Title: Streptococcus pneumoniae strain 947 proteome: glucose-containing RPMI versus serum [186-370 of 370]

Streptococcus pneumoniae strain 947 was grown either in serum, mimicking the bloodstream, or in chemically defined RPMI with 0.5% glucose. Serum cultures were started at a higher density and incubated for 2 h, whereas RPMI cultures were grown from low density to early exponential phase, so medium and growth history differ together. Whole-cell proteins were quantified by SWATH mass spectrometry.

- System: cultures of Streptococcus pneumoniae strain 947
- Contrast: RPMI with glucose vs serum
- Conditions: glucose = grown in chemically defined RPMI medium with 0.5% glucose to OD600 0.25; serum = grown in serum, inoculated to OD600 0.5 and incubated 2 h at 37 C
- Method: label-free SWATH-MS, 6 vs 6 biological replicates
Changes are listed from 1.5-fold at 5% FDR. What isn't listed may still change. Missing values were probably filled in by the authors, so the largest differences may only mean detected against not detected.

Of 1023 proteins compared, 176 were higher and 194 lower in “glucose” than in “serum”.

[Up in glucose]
tmk (Thymidylate kinase): 2x, 6/6 agree; WP_001151381.1 (shikimate kinase): 2x, 6/6 agree; WP_000219018.1 (branched-chain amino acid aminotransferase): 2x, 6/6 agree; WP_000440801.1 (30S ribosomal protein S17): 2x, 5/6 agree; WP_001813565.1 (3-phosphoshikimate 1-carboxyvinyltransferase): 2x, 6/6 agree; WP_000518007.1 (response regulator transcription factor): 2x, 6/6 agree; macP (Penicillin-binding protein 2a activator MacP): 2x, 6/6 agree; WP_000219938.1 (DegV family protein): 2x, 6/6 agree; WP_000859856.1 (multidrug efflux ABC transporter subunit PatB): 2x, 6/6 agree; cinA (Putative competence-damage inducible protein): 2x, 6/6 agree; WP_000759185.1 (amino acid ABC transporter substrate-binding protein): 2x, 6/6 agree; WP_001844398.1 (helix-turn-helix domain-containing protein): 2x, 6/6 agree; WP_001262223.1 (ribosome recycling factor): 2x, 6/6 agree; WP_001068669.1 (50S ribosomal protein L19): 2x, 6/6 agree; WP_000692438.1 (homoserine kinase): 2x, 6/6 agree; WP_000083614.1 (hypothetical protein): 2x, 6/6 agree.
WP_127820895.1 (LPXTG cell wall anchor domain-containing protein): 2x, 6/6 agree; WP_000763464.1 (Cof-type HAD-IIB family hydrolase): 2x, 6/6 agree; WP_000828854.1 (ABC transporter ATP-binding protein): 2x, 6/6 agree; WP_000916509.1 (50S ribosomal protein L27): 1.9x, 6/6 agree; WP_000587444.1 (bifunctional riboflavin kinase/FAD synthetase): 1.9x, 6/6 agree; WP_000331298.1 (tryptophan synthase subunit beta): 1.9x, 6/6 agree; WP_001156541.1 (UDP-glucose 4-epimerase GalE): 1.9x, 6/6 agree; WP_001099502.1 (6,7-dimethyl-8-ribityllumazine synthase): 1.9x, 6/6 agree; WP_000499438.1 (noncanonical pyrimidine nucleotidase, YjjG family): 1.9x, 6/6 agree; tsaD (tRNA N6-adenosine threonylcarbamoyltransferase): 1.9x, 6/6 agree; amiF (Oligopeptide transport ATP-binding protein AmiF): 1.9x, 6/6 agree; WP_000455537.1 (GNAT family N-acetyltransferase): 1.9x, 6/6 agree; WP_000062219.1 (ABC transporter ATP-binding protein): 1.8x, 6/6 agree; WP_000726146.1 (ABC transporter substrate-binding protein): 1.8x, 6/6 agree; WP_000887731.1 (cysteine desulfurase): 1.8x, 6/6 agree; WP_000380916.1 (GTP cyclohydrolase I FolE): 1.8x, 6/6 agree.
WP_000036043.1 (manganese-dependent inorganic pyrophosphatase): 1.8x, 6/6 agree; WP_000382327.1 (single-stranded-DNA-specific exonuclease RecJ): 1.8x, 6/6 agree; WP_000658684.1 (anthranilate phosphoribosyltransferase): 1.8x, 6/6 agree; WP_000138517.1 (pyridoxal 5'-phosphate synthase lyase subunit PdxS): 1.8x, 6/6 agree; WP_000578434.1 (multidrug MFS transporter): 1.8x, 6/6 agree; aroE (Shikimate dehydrogenase (NADP(+))): 1.8x, 6/6 agree; WP_000609607.1 (single-stranded DNA-binding protein): 1.8x, 6/6 agree; WP_127820893.1 (aminoglycoside phosphotransferase): 1.8x, 6/6 agree; SP_1565 (Putative gluconeogenesis factor): 1.8x, 6/6 agree; WP_001042814.1 (pyruvate kinase): 1.8x, 6/6 agree; WP_000167622.1 ([acyl-carrier-protein] S-malonyltransferase): 1.8x, 6/6 agree; WP_001828301.1 (FRG domain-containing protein): 1.8x, 6/6 agree; WP_001126993.1 (tryptophan synthase subunit alpha): 1.7x, 6/6 agree; WP_000966743.1 (recombination protein RecR): 1.7x, 6/6 agree; WP_000157154.1 (lactoylglutathione lyase): 1.7x, 6/6 agree; WP_000400073.1 (enoyl-CoA hydratase): 1.7x, 6/6 agree.
WP_000085660.1 (methionine ABC transporter ATP-binding protein): 1.7x, 6/6 agree; WP_000125400.1 (ABC transporter ATP-binding protein): 1.7x, 6/6 agree; WP_000177175.1 (threonine synthase): 1.7x, 6/6 agree; licC (Choline-phosphate cytidylyltransferase): 1.7x, 6/6 agree; WP_000162352.1 (Cof-type HAD-IIB family hydrolase): 1.7x, 5/6 agree; WP_001130036.1 (hypothetical protein): 1.7x, 6/6 agree; WP_000405821.1 (N-acetyltransferase): 1.7x, 6/6 agree; WP_000088777.1 (saccharopine dehydrogenase family protein): 1.7x, 6/6 agree; WP_000763052.1 (3-oxoacyl-[acyl-carrier-protein] reductase): 1.7x, 6/6 agree; WP_000090347.1 (elongation factor G): 1.7x, 6/6 agree; WP_000024543.1 (50S ribosomal protein L4): 1.6x, 6/6 agree; WP_001207696.1 (ribosome biogenesis GTPase Der): 1.6x, 6/6 agree; WP_000653403.1 (redox-sensing transcriptional repressor Rex): 1.6x, 6/6 agree; WP_000940730.1 (GTP-sensing pleiotropic transcriptional regulator CodY): 1.6x, 6/6 agree; WP_001085809.1 (50S ribosomal protein L11): 1.6x, 6/6 agree; WP_001287278.1 (50S ribosomal protein L10): 1.6x, 5/6 agree.
WP_000013542.1 (50S ribosomal protein L5): 1.6x, 6/6 agree; SPCG_2061 (N-acetyldiaminopimelate deacetylase): 1.6x, 6/6 agree; WP_000869675.1 (aspartate kinase): 1.6x, 6/6 agree; WP_001013254.1 (tRNA pseudouridine(55) synthase TruB): 1.6x, 6/6 agree; WP_001284128.1 (phosphopantothenoylcysteine decarboxylase): 1.6x, 6/6 agree; WP_000892185.1 (hypoxanthine phosphoribosyltransferase): 1.6x, 6/6 agree; WP_001050235.1 (Mur ligase family protein): 1.6x, 6/6 agree; WP_001188205.1 (16S rRNA (uracil(1498)-N(3))-methyltransferase): 1.6x, 5/6 agree; WP_001172823.1 (HAD family hydrolase): 1.6x, 6/6 agree; WP_000087873.1 (30S ribosomal protein S7): 1.6x, 6/6 agree; WP_000331928.1 (metal-sulfur cluster assembly factor): 1.5x, 5/6 agree; WP_000818203.1 (peptide-methionine (R)-S-oxide reductase): 1.5x, 6/6 agree; WP_000727012.1 (CHAP domain-containing protein): 1.5x, 6/6 agree; argS (Arginine--tRNA ligase): 1.5x, 6/6 agree; WP_000649161.1 (alcohol dehydrogenase AdhP): 1.5x, 6/6 agree; WP_000958770.1 (ATP-binding cassette domain-containing protein): 1.5x, 6/6 agree.
pepT (Peptidase T): 1.5x, 6/6 agree; WP_000255089.1 (LD-carboxypeptidase): 1.5x, 6/6 agree; WP_000358228.1 (DNA replication initiation control protein YabA): 1.5x, 6/6 agree; WP_000451134.1 (50S ribosomal protein L11 methyltransferase): 1.5x, 6/6 agree.

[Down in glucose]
WP_000248712.1 (Gfo/Idh/MocA family oxidoreductase): 2.5x, 6/6 agree; WP_001093619.1 (XRE family transcriptional regulator): 2.5x, 6/6 agree; WP_001282958.1 (tRNA 2-thiouridine(34) synthase MnmA): 2.4x, 6/6 agree; WP_000950139.1 (glycogen/starch/alpha-glucan family phosphorylase): 2.4x, 6/6 agree; WP_000178620.1 (PTS system mannose/fructose/N-acetylgalactosamine-transporter subunit IIB): 2.3x, 6/6 agree; WP_001134457.1 (N-acetylglucosamine-6-phosphate deacetylase): 2.3x, 6/6 agree; WP_000998307.1 (peptide-methionine (R)-S-oxide reductase): 2.3x, 6/6 agree; WP_000986393.1 (transketolase family protein, partial): 2.3x, 6/6 agree; WP_001202947.1 (pyrimidine-nucleoside phosphorylase): 2.3x, 6/6 agree; WP_001844476.1 (LacI family DNA-binding transcriptional regulator): 2.3x, 6/6 agree; WP_001279131.1 (ABC transporter ATP-binding protein): 2.2x, 6/6 agree; WP_000085022.1 (ribulose-phosphate 3-epimerase): 2.2x, 6/6 agree; WP_001078331.1 (PTS lactose/cellobiose transporter subunit IIA): 2.2x, 6/6 agree; WP_000285698.1 (transcription antiterminator): 2.2x, 6/6 agree; WP_000124836.1 (50S ribosomal protein L20): 2.2x, 6/6 agree; WP_001162941.1 (dihydrolipoyl dehydrogenase): 2.2x, 6/6 agree; WP_001281524.1 (N-acetylneuraminate lyase): 2.2x, 6/6 agree; WP_000738758.1 (sugar ABC transporter substrate-binding protein): 2.2x, 6/6 agree; WP_000866698.1 (response regulator transcription factor): 2.1x, 6/6 agree; WP_000095478.1 (extracellular solute-binding protein): 2.1x, 6/6 agree; WP_000238265.1 (GntR family transcriptional regulator): 2.1x, 6/6 agree; WP_000196555.1 (beta-galactosidase): 2.1x, 6/6 agree; WP_000143443.1 (purine-nucleoside phosphorylase): 2.1x, 6/6 agree; WP_000738371.1 (extracellular solute-binding protein): 2.1x, 6/6 agree; WP_000255769.1 (heat-inducible transcriptional repressor HrcA): 2.1x, 6/6 agree.
WP_000021543.1 (methionine--tRNA ligase): 2.1x, 6/6 agree; WP_000268689.1 (hypothetical protein): 2.1x, 6/6 agree; accA (Acetyl-coenzyme A carboxylase carboxyl transferase subunit alpha): 2.1x, 6/6 agree; galT (Galactose-1-phosphate uridylyltransferase): 2x, 6/6 agree; WP_000169270.1 (6-phospho-beta-galactosidase): 2x, 6/6 agree; WP_000030213.1 (alkaline shock response membrane anchor protein AmaP): 2x, 6/6 agree; WP_000654135.1 (N-acetylneuraminate lyase): 2x, 6/6 agree; atpB (V-type ATP synthase beta chain): 2x, 6/6 agree; WP_000747289.1 (4-alpha-glucanotransferase): 2x, 6/6 agree; WP_000903548.1 (SIS domain-containing protein): 2x, 6/6 agree; walK (Sensor histidine protein kinase/phosphatase WalK): 2x, 6/6 agree; WP_001231234.1 (glycosyl hydrolase 25 family protein): 2x, 6/6 agree; WP_000434643.1 (thioredoxin): 2x, 6/6 agree; WP_001219146.1 (response regulator transcription factor): 2x, 6/6 agree; WP_000220953.1 (tRNA uridine-5-carboxymethylaminomethyl(34) synthesis enzyme MnmG): 2x, 6/6 agree; WP_000010163.1 (ribose-phosphate diphosphokinase): 2x, 6/6 agree; WP_001812010.1 (uracil phosphoribosyltransferase): 2x, 6/6 agree; WP_000209199.1 (glutamyl aminopeptidase): 1.9x, 6/6 agree; WP_000579613.1 (XRE family transcriptional regulator): 1.9x, 6/6 agree; WP_000079148.1 (universal stress protein): 1.9x, 6/6 agree; WP_000212522.1 (LacI family DNA-binding transcriptional regulator): 1.8x, 6/6 agree; WP_000575207.1 (ABC transporter ATP-binding protein): 1.8x, 6/6 agree; WP_000990607.1 (catabolite control protein A): 1.8x, 6/6 agree; WP_000047000.1 (galactokinase): 1.8x, 6/6 agree; WP_000167755.1 (acetate kinase): 1.8x, 6/6 agree.
WP_000417149.1 (YSIRK-type signal peptide-containing protein): 1.8x, 6/6 agree; WP_000895040.1 (DUF948 domain-containing protein): 1.8x, 6/6 agree; WP_000886147.1 (A/G-specific adenine glycosylase): 1.8x, 6/6 agree; WP_000363054.1 (methylenetetrahydrofolate--tRNA-(uracil(54)-C(5))-methyltransferase (FADH(2)-oxidizing) TrmFO): 1.8x, 6/6 agree; WP_000360333.1 (MurR/RpiR family transcriptional regulator): 1.8x, 6/6 agree; WP_000078846.1 (sortase): 1.8x, 6/6 agree; WP_000919866.1 (D-alanyl-lipoteichoic acid biosynthesis protein DltD): 1.8x, 6/6 agree; WP_000684777.1 (hypothetical protein): 1.8x, 6/6 agree; pth (Peptidyl-tRNA hydrolase): 1.8x, 6/6 agree; WP_000753884.1 (choline-binding protein A): 1.8x, 6/6 agree; WP_000992855.1 (DNA helicase PcrA): 1.8x, 6/6 agree; WP_000644605.1 (SP_1767 family glycosyltransferase): 1.8x, 6/6 agree; WP_001141619.1 (nucleoid-associated protein): 1.8x, 6/6 agree; WP_000268654.1 (CBS domain-containing protein): 1.8x, 6/6 agree; WP_001003498.1 (HD domain-containing protein): 1.8x, 6/6 agree; gpsA (Glycerol-3-phosphate dehydrogenase [NAD(P)+]): 1.7x, 6/6 agree; WP_000521411.1 (phosphoglucosamine mutase): 1.7x, 6/6 agree; WP_001123793.1 (bifunctional (p)ppGpp synthetase/guanosine-3',5'-bis(diphosphate) 3'-pyrophosphohydrolase): 1.7x, 6/6 agree; WP_000868700.1 (N-acetylmuramoyl-L-alanine amidase family protein): 1.7x, 6/6 agree; WP_000958925.1 (FAD-containing oxidoreductase): 1.7x, 6/6 agree; WP_000448724.1 (alpha-ketoacid dehydrogenase subunit beta): 1.7x, 6/6 agree; WP_000171227.1 (alpha,alpha-phosphotrehalase): 1.7x, 6/6 agree; pyrDB (Dihydroorotate dehydrogenase B (NAD(+)), catalytic subunit): 1.7x, 6/6 agree; WP_001285232.1 (tRNA guanosine(34) transglycosylase Tgt): 1.7x, 6/6 agree; WP_000488675.1 (acetyl-CoA carboxylase biotin carboxylase subunit): 1.7x, 6/6 agree.
WP_000673689.1 (NAD(P)H-dependent oxidoreductase): 1.7x, 6/6 agree; WP_000522333.1 (signal recognition particle-docking protein FtsY): 1.7x, 5/6 agree; WP_000206761.1 (carboxymuconolactone decarboxylase family protein): 1.7x, 6/6 agree; WP_000119153.1 (GntR family transcriptional regulator): 1.7x, 5/6 agree; WP_000797065.1 (Fe-S cluster assembly protein SufB): 1.7x, 6/6 agree; WP_000632768.1 (tRNA uridine-5-carboxymethylaminomethyl(34) synthesis GTPase MnmE): 1.7x, 6/6 agree; WP_000771105.1 (N-acetylmuramoyl-L-alanine amidase family protein): 1.6x, 6/6 agree; WP_001227738.1 (DUF1002 domain-containing protein): 1.6x, 6/6 agree; WP_001126409.1 (carbamoyl-phosphate synthase large subunit): 1.6x, 6/6 agree; WP_127820896.1 (PTS glucose/maltose transporter subunit IIBCA): 1.6x, 6/6 agree; WP_000151313.1 (nicotinate-nucleotide adenylyltransferase): 1.6x, 6/6 agree; WP_127820922.1 (YSIRK-type signal peptide-containing protein): 1.6x, 6/6 agree; WP_000129715.1 (cystathionine beta-lyase): 1.6x, 6/6 agree; WP_000882517.1 (ATP-dependent Clp protease ATP-binding subunit): 1.6x, 6/6 agree; WP_000049400.1 (TM2 domain-containing protein): 1.6x, 6/6 agree; WP_000411218.1 (choline kinase): 1.6x, 6/6 agree; WP_001039982.1 (PBP1A family penicillin-binding protein): 1.6x, 6/6 agree; WP_000520642.1 (response regulator transcription factor): 1.6x, 6/6 agree; ftsX (Cell division protein FtsX): 1.5x, 6/6 agree; WP_001808536.1 (DNA translocase FtsK): 1.5x, 6/6 agree; WP_000068664.1 (30S ribosomal protein S18): 1.5x, 6/6 agree; WP_000917600.1 (DeoR/GlpR transcriptional regulator): 1.5x, 6/6 agree; WP_074017583.1 (tRNA dihydrouridine synthase DusB): 1.5x, 6/6 agree; WP_000064115.1 (Asp23/Gls24 family envelope stress response protein): 1.5x, 6/6 agree; WP_001808637.1 (metallophosphoesterase): 1.5x, 6/6 agree.
WP_000722076.1 (response regulator transcription factor): 1.5x, 6/6 agree.